Cell division protein SepF (sepF) in Mycolicibacterium smegmatis

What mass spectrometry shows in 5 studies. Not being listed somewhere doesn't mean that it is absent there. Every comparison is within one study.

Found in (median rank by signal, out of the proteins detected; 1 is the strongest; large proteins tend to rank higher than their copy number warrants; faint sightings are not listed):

cultured cells  no. 1300 of 3200 (4 studies, 500 to 1500)

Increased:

Mycolicibacterium smegmatis MC2 155 cultures grown in 7H9 medium; heat shock 45 °C for 3 h vs 37 °C, wild type: 2.3x (n=3)
cell lysates of Mycolicibacterium smegmatis mc2155 cultured in Sauton's medium without zinc supplementation; ΔaltRP deletion vs ΔaltRP complemented with the altRP operon, zinc-limited: quantified only in ΔaltRP (n=5)